## Gallus gallus PRPF39 (Uncharacterized protein)

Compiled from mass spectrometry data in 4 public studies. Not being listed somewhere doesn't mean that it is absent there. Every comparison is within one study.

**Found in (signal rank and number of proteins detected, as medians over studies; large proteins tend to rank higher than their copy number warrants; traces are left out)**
  bursa of Fabricius (Gallus gallus with Reticuloendotheliosis virus) | rank 820 of 5600 (1 study)
  chondrogenic micromass culture | rank 880 of 5900 (1 study)
  midbrain | rank 2300 of 5800 (1 study)

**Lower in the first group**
  day 15 vs day 1 of chondrogenic culture — chondrogenic micromass cultures from chicken embryonic limb bud chondroprogenitor cells — 1.7× (n=3)

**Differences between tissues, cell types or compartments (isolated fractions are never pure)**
  migrasomes (collagen) vs cell body — Gallus gallus embryo cells — 1.6× lower (n=3)